CNAG_04009 – Aminopeptidase 2 in Cryptococcus neoformans

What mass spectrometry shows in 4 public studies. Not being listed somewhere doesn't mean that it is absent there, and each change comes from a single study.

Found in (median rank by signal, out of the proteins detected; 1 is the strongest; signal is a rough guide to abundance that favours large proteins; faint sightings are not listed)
* cultured cells | #390 of 2700 (3 studies, 320 to 500)

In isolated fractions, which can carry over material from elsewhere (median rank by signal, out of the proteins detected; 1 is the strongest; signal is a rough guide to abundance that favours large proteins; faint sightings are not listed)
* cultured cells, cytoplasm | #57 of 820 (1 study)

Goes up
* Cryptococcus neoformans KN99 cells | DMEM at 37°C and 5% CO2 vs YPD at 30°C, wild type | 1.7x (n=4)